**Proteins released by thrombin-activated washed platelets from healthy human donors**

Platelets were isolated from the citrated blood of healthy adults, washed, and activated with thrombin under stirring. The remaining platelets were then spun out, and the supernatant, called the platelet releasate, was collected. The releasate holds the contents of secretory granules together with shed vesicles, which were lysed with detergent before digestion. These donors served as the healthy comparison group in a study of relapsing-remitting multiple sclerosis.

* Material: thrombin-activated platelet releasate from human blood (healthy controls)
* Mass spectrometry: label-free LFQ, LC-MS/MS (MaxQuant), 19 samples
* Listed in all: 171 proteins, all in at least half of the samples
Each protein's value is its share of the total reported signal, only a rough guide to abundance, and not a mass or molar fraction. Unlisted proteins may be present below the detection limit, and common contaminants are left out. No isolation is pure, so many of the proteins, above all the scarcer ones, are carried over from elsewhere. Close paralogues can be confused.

* ALB Albumin	28%, known location: secreted
* PPBP Platelet basic protein	18%, known location: secreted
* THBS1 Thrombospondin-1	7.2%, known location: secreted and cell surface
* PF4 Platelet factor 4	5.4%, known location: secreted
* SPARC SPARC	3.9%, known location: secreted and extracellular space
* MMRN1 Multimerin-1	1.7%, known location: secreted
* TMSB4X Thymosin beta-4	1.6%, known location: cytoplasm and cytoskeleton
* IGHG1 Immunoglobulin heavy constant gamma 1	1.4%, known location: secreted and cell membrane
* TF Serotransferrin	1.3%, known location: secreted
* TLN1 Talin-1	1.3%, known location: cell projection and ruffle membrane
* FLNA Filamin-A	1.3%, known location: cytoplasm and cell cortex
* FGA Fibrinogen alpha chain	1.3%, known location: secreted
* VWF von Willebrand factor	1.1%, known location: secreted and extracellular space
* GP5 Platelet glycoprotein V	1%, known location: membrane
* LTBP1 Latent-transforming growth factor beta-binding protein 1	1%, known location: secreted and extracellular space
* GSN Gelsolin	1%, known location: cytoplasm and cytoskeleton
* PFN1 Profilin-1	0.87%, known location: cytoplasm and cytoskeleton
* APP Amyloid-beta precursor protein	0.84%, known location: cell membrane and membrane
* SRGN Serglycin	0.73%, known location: cytoplasmic granule and cytolytic granule
* ACTA1/ACTC1/ACTG2/… Actin, alpha skeletal muscle	0.7%, known location: cytoplasm and cytoskeleton
* NID1 Nidogen-1	0.62%, known location: secreted and extracellular space
* FGG Fibrinogen gamma chain	0.61%, known location: secreted
* APOA1 Apolipoprotein A-I	0.61%, known location: secreted
* PROS1 Vitamin K-dependent protein S	0.59%, known location: secreted
* C3 Complement C3	0.58%, known location: secreted and cell surface
* TIMP1 Metalloproteinase inhibitor 1	0.55%, known location: secreted
* CLU Clusterin	0.54%, known location: secreted and cytoplasm
* MYH9 Myosin-9	0.53%, known location: cytoplasm and cytoskeleton
* F5 Coagulation factor V	0.52%, known location: secreted
* GAPDH Glyceraldehyde-3-phosphate dehydrogenase	0.49%, known location: cytoplasm and cytosol
* HP/HPR Haptoglobin	0.46%, known location: secreted
* SERPINA1 Alpha-1-antitrypsin	0.45%, known location: secreted and endoplasmic reticulum
* VCL Vinculin	0.42%, known location: cell membrane and cell junction
* FGB Fibrinogen beta chain	0.39%, known location: secreted
* TGFB1 Transforming growth factor beta-1 proprotein	0.33%, known location: secreted and extracellular space
* TPM4 Tropomyosin alpha-4 chain	0.31%, known location: cytoplasm and cytoskeleton
* ACTN1 Alpha-actinin-1	0.29%, known location: cytoplasm and cytoskeleton
* ENO1 Alpha-enolase	0.28%, known location: cytoplasm and cell membrane
* CALU Calumenin	0.28%, known location: endoplasmic reticulum and Golgi
* PKM Pyruvate kinase PKM	0.27%, known location: cytoplasm and nucleus
* CFL1 Cofilin-1	0.25%, known location: nucleus and cytoplasm
* PPIA Peptidyl-prolyl cis-trans isomerase A	0.25%, known location: cytoplasm and secreted
* PLG Plasminogen	0.25%, known location: secreted
* IGKC Immunoglobulin kappa constant	0.23%, known location: secreted and cell membrane
* ALDOA Fructose-bisphosphate aldolase A	0.23%, known location: cytoplasm and myofibril
* IGHG2 Immunoglobulin heavy constant gamma 2	0.22%, known location: secreted and cell membrane
* FERMT3 Fermitin family homolog 3	0.22%, known location: cell projection and podosome
* GP1BA Platelet glycoprotein Ib alpha chain	0.22%, known location: membrane
* ITGA2B Integrin alpha-IIb	0.19%, known location: membrane
* YWHAZ 14-3-3 protein zeta/delta	0.19%, known location: cytoplasm and melanosome
* GC Vitamin D-binding protein	0.17%, known location: secreted
* PF4V1 Platelet factor 4 variant	0.17%, known location: secreted
* HSPA8 Heat shock cognate 71 kDa protein	0.16%, known location: cytoplasm and melanosome
* TAGLN2 Transgelin-2	0.16%
* HPSE Heparanase	0.16%, known location: lysosome and secreted
* ORM1 Alpha-1-acid glycoprotein 1	0.16%, known location: secreted
* TUBB1 Tubulin beta-1 chain	0.15%, known location: cytoplasm and cytoskeleton
* A2M Alpha-2-macroglobulin	0.14%, known location: secreted
* HPX Hemopexin	0.14%, known location: secreted
* TREML1 Trem-like transcript 1 protein	0.14%, known location: cell membrane and cytoplasm
* IGHA1/IGHA2 Immunoglobulin heavy constant alpha 1	0.14%, known location: secreted and cell membrane
* F13A1 Coagulation factor XIII A chain	0.13%, known location: cytoplasm and secreted
* WDR1 WD repeat-containing protein 1	0.13%, known location: cytoplasm and cytoskeleton
* B2M Beta-2-microglobulin	0.13%, known location: secreted and cell surface
* PGK1 Phosphoglycerate kinase 1	0.13%, known location: cytoplasm and cytosol
* CAVIN2 Caveolae-associated protein 2	0.12%, known location: cytoplasm and cytosol
* TPI1 Triosephosphate isomerase	0.12%, known location: cytoplasm
* PPIB Peptidyl-prolyl cis-trans isomerase B	0.12%, known location: virion and endoplasmic reticulum
* FN1 Fibronectin	0.12%, known location: secreted and extracellular space
* ITGB3 Integrin beta-3	0.12%, known location: cell membrane and cell projection
* PLEK Pleckstrin	0.11%
* PSAP Prosaposin	0.11%, known location: lysosome and secreted
* CFH Complement factor H	0.11%, known location: secreted
* ARHGDIB Rho GDP-dissociation inhibitor 2	0.1%, known location: cytoplasm and cytosol
* AHSG Alpha-2-HS-glycoprotein	0.1%, known location: secreted
* HSPA5 Endoplasmic reticulum chaperone BiP	0.096%, known location: endoplasmic reticulum and melanosome
* HRG Histidine-rich glycoprotein	0.094%, known location: secreted
* RAP1B/RAP1BL/RAP1A Ras-related protein Rap-1b	0.089%, known location: cell membrane and cytoplasm
* MYL6 Myosin light polypeptide 6	0.088%
* PDLIM1 PDZ and LIM domain protein 1	0.086%, known location: cytoplasm and cytoskeleton
* SERPINE1 Plasminogen activator inhibitor 1	0.085%, known location: secreted
* PRDX6 Peroxiredoxin-6	0.084%, known location: cytoplasm and lysosome
* CAP1 Adenylyl cyclase-associated protein 1	0.083%, known location: cell membrane
* VTN Vitronectin	0.08%, known location: secreted and extracellular space
* LDHB L-lactate dehydrogenase B chain	0.08%, known location: cytoplasm and mitochondrion
* CLIC1 Chloride intracellular channel protein 1	0.078%, known location: nucleus and cytoplasm
* A1BG Alpha-1B-glycoprotein	0.077%, known location: secreted
* KNG1 Kininogen-1	0.077%, known location: secreted and extracellular space
* RSU1 Ras suppressor protein 1	0.076%
* PDGFB Platelet-derived growth factor subunit B	0.073%, known location: secreted
* NID2 Nidogen-2	0.072%, known location: secreted and extracellular space
* TUBA4A Tubulin alpha-4A chain	0.072%, known location: cytoplasm and cytoskeleton
* ORM2 Alpha-1-acid glycoprotein 2	0.07%, known location: secreted
* CTSA Lysosomal protective protein	0.067%, known location: lysosome
* F2 Prothrombin	0.066%, known location: secreted and extracellular space
* TPM2 Tropomyosin beta chain	0.066%, known location: cytoplasm and cytoskeleton
* APOH Beta-2-glycoprotein 1	0.064%, known location: secreted
* CCN2 CCN family member 2	0.062%, known location: secreted and extracellular space
* LOXL3 Lysyl oxidase homolog 3	0.062%, known location: secreted and extracellular space
* RARRES2 Retinoic acid receptor responder protein 2	0.061%, known location: secreted
* LIMS1 LIM and senescent cell antigen-like-containing domain protein 1	0.059%, known location: cell junction and focal adhesion
* SH3BGRL3 SH3 domain-binding glutamic acid-rich-like protein 3	0.059%, known location: cytoplasm and cytosol
* ILK Scaffold protein ILK	0.057%, known location: cell junction and focal adhesion
* PARK7 Parkinson disease protein 7	0.055%, known location: cell membrane and cytoplasm
* TPM3 Tropomyosin alpha-3 chain	0.054%, known location: cytoplasm and cytoskeleton
* PARVB Beta-parvin	0.054%, known location: cell junction and focal adhesion
* MSN Moesin	0.053%, known location: cell membrane and cytoplasm
* IGHG4 Immunoglobulin heavy constant gamma 4	0.052%, known location: secreted and cell membrane
* SERPINA3 Alpha-1-antichymotrypsin	0.05%, known location: secreted
* PNP Purine nucleoside phosphorylase	0.049%, known location: cytoplasm
* CALM1 Calmodulin	0.048%
* TXN Thioredoxin	0.047%, known location: nucleus and cytoplasm
* IGKV3-20/IGKV3D-20 Immunoglobulin kappa variable 3-20	0.047%, known location: secreted and cell membrane
* SOD1 Superoxide dismutase [Cu-Zn]	0.045%, known location: cytoplasm and nucleus
* APOA2 Apolipoprotein A-II	0.044%, known location: secreted
* ENDOD1 Endonuclease domain-containing 1 protein	0.042%, known location: secreted
* CTSD Cathepsin D	0.042%, known location: lysosome and melanosome
* CP Ceruloplasmin	0.041%, known location: secreted
* IGHM Immunoglobulin heavy constant mu	0.039%, known location: secreted and cell membrane
* SERPING1 Plasma protease C1 inhibitor	0.039%, known location: secreted
* GP6 Platelet glycoprotein VI	0.038%, known location: cell membrane
* PDIA3 Protein disulfide-isomerase A3	0.037%, known location: endoplasmic reticulum and melanosome
* ZYX Zyxin	0.037%, known location: cytoplasm and cytoskeleton
* ECM1 Extracellular matrix protein 1	0.037%, known location: secreted and extracellular space
* MYL12A/MYL12B Myosin regulatory light chain 12A	0.036%
* HSPB1 Heat shock protein beta-1	0.036%, known location: cytoplasm and nucleus
* CCL5 C-C motif chemokine 5	0.032%, known location: secreted
* IGHG3 Immunoglobulin heavy constant gamma 3	0.032%, known location: secreted and cell membrane
* QSOX1 Sulfhydryl oxidase 1	0.032%, known location: Golgi and secreted
* ITIH4 Inter-alpha-trypsin inhibitor heavy chain H4	0.032%, known location: secreted
* VASP Vasodilator-stimulated phosphoprotein	0.031%, known location: cytoplasm and cytoskeleton
* GSTO1 Glutathione S-transferase omega-1	0.031%, known location: cytoplasm and cytosol
* IGLC6 Immunoglobulin lambda constant 6	0.03%, known location: secreted and cell membrane
* CA2 Carbonic anhydrase 2	0.03%, known location: cytoplasm and cell membrane
* PCSK6 Proprotein convertase subtilisin/kexin type 6	0.03%, known location: secreted and endoplasmic reticulum
* ITIH2 Inter-alpha-trypsin inhibitor heavy chain H2	0.027%, known location: secreted
* NAP1L1 Nucleosome assembly protein 1-like 1	0.027%, known location: nucleus and melanosome
* MTPN Myotrophin	0.026%, known location: cytoplasm and nucleus
* LGALSL Galectin-related protein	0.024%
* TPP1 Tripeptidyl-peptidase 1	0.024%, known location: lysosome and melanosome
* FSTL1 Follistatin-related protein 1	0.023%, known location: secreted
* LDHA L-lactate dehydrogenase A chain	0.022%, known location: cytoplasm
* IGKV4-1 Immunoglobulin kappa variable 4-1	0.021%, known location: secreted and cell membrane
* TPM1 Tropomyosin alpha-1 chain	0.021%, known location: cytoplasm and cytoskeleton
* CALR Calreticulin	0.02%, known location: endoplasmic reticulum and cytoplasm
* APLP2 Amyloid beta precursor like protein 2	0.019%, known location: cell membrane and nucleus
* CFB Complement factor B	0.019%, known location: secreted and cell surface
* SELP P-selectin	0.018%, known location: cell membrane
* ARHGDIA Rho GDP-dissociation inhibitor 1	0.017%, known location: cytoplasm
* TTR Transthyretin	0.017%, known location: secreted and cytoplasm
* MAN2A1 Alpha-mannosidase 2	0.016%, known location: Golgi
* EMILIN1 EMILIN-1	0.016%, known location: secreted and extracellular space
* LGALS3BP Galectin-3-binding protein	0.013%, known location: secreted and extracellular space
* GSTP1 Glutathione S-transferase P	0.013%, known location: cytoplasm and mitochondrion
* S100A4 Protein S100-A4	0.012%, known location: secreted and nucleus
* VCP Transitional endoplasmic reticulum ATPase	0.012%, known location: cytoplasm and cytosol
* RBP4 Retinol-binding protein 4	0.012%, known location: secreted
* COTL1 Coactosin-like protein	0.012%, known location: cytoplasm and cytoskeleton
* YWHAE 14-3-3 protein epsilon	0.011%, known location: nucleus and cytoplasm
* SERPINB1 Leukocyte elastase inhibitor	0.01%, known location: secreted and cytoplasm
* AZGP1 Zinc-alpha-2-glycoprotein	0.01%, known location: secreted
* AMBP Protein AMBP	0.01%, known location: secreted and endoplasmic reticulum
* ARPC4 Actin-related protein 2/3 complex subunit 4	0.0098%, known location: cytoplasm and cytoskeleton
* GPI Glucose-6-phosphate isomerase	0.0097%, known location: cytoplasm and secreted
* PRDX1 Peroxiredoxin-1	0.0097%, known location: cytoplasm and melanosome
* VEGFC Vascular endothelial growth factor C	0.0095%, known location: secreted
* CALD1 Caldesmon	0.0093%, known location: cytoplasm and cytoskeleton
* ITIH1 Inter-alpha-trypsin inhibitor heavy chain H1	0.0086%, known location: secreted
* SH3BGRL Adapter SH3BGRL	0.0083%, known location: cytoplasm and cytosol
* FAM3C Protein FAM3C	0.0082%, known location: secreted and cytoplasmic vesicle
* HSPA1B/HSPA1A Heat shock 70 kDa protein 1B	0.0081%, known location: cytoplasm and cytoskeleton

Albumin, a plasma protein, leads the list, followed by alpha-granule cargo: platelet basic protein, the precursor of several CXCL7 chemokines, along with thrombospondin-1, platelet factor 4, SPARC, multimerin-1 and von Willebrand factor. Immunoglobulins, fibrinogen and transferrin are also prominent. Platelets take up some of these plasma proteins into their granules, but part probably reflects plasma that remained after washing. Cytoskeletal proteins such as talin-1, filamin-A and actin point to platelet fragments or microvesicles in the supernatant as well as secreted material. Values are each protein's share of the total LFQ intensity in a sample, not absolute amounts.